Annotated metabolites in the testes of adult male common prawns (Palaemon serratus)

Gonads were dissected from mature male common prawns collected off Normandy and matched for size and moult stage. Tissue was extracted in 75% methanol and analysed by untargeted reversed-phase LC-MS in positive ion mode within a survey of organ and sex differences in this species.

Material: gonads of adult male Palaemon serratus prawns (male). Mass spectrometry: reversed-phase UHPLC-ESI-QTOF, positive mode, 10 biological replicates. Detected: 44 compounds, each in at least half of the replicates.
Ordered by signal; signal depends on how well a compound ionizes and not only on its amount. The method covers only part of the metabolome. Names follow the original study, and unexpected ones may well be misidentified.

  LPC 22:6
  LPC 20:5
  LPC 18:1	found in 7 of 10
  LPC 16:0
  LPC 16:1
  CAR 16:0
  LPC 22:5
  Glutathione disulfide
  LPE 18:1
  LPE 18:0
  LPC 18:2
  Guanosine
  CAR 12:0
  Tryptophan
  CAR 5:0	found in 7 of 10
  CAR 6:0
  IMP
  Pantothenic acid
  CAR 10:0
  Mannose 1-phosphate
  LPC 20:2
  Leu-Phe
  N-Formylhistidine
  LPC 18:3
  LPC O-18:1
  dGMP
  Fructose 1-phosphate
  LPC 17:0	found in 6 of 10
  Glutamyl-leucine
  LPC 18:4
  Phenylalanyl-glutamic acid	found in 8 of 10
  Ile-Val
  Ile-Ile
  Glycylleucine
  dAMP
  Glycyl-Phenylalanine
  Tyr-Leu	found in 9 of 10
  Glu-Phe
  GMP
  S-Adenosylhomocysteine
  Kynurenine
  Val-Tyr
  cGMP
  Phe-Trp

Lysophospholipids dominate, led by species carrying docosahexaenoic (22:6) and eicosapentaenoic (20:5) chains, and several acylcarnitines from C5 to C16 are detected, pointing to active fatty-acid handling in the testis.